Chlamydomonas reinhardtii CHLRE_02g112600v5 ((1 of 3) PTHR13780//PTHR13780:SF49 - AMP-ACTIVATED PROTEIN KINASE, GAMMA REGULATORY SUBUNIT // SUBFAMILY NOT NAMED)

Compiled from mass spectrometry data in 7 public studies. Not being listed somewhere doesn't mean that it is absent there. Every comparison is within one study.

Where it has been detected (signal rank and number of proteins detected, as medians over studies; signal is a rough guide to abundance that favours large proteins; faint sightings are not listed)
  cultured cells  rank 2100 of 3500 (7 studies, 860 to 2900)

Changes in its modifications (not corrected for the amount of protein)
  S332 phosphorylation (CHLRE_02g112600v5): high light for 24 h vs normal light [Chlamydomonas reinhardtii cells grown photoautotrophically in TP medium (strains CC-124, CC-125 and CC-4375 IFT46::YFP)]: 1.6x lower (n=12)
  S332 phosphorylation (CHLRE_02g112600v5): PetD ΔN vs wild type [Chlamydomonas reinhardtii cells]: 1.6x higher (n=4)